Sus scrofa TSPAN7 (Tetraspanin)

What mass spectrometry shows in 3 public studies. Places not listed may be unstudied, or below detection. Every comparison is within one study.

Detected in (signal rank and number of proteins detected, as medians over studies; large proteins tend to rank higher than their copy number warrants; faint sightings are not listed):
  pancreas [#3000 of 6900 (1 study)]
  pituitary gland [#3000 of 6400 (1 study)]
  anterior pituitary cells [#4500 of 6400 (1 study)]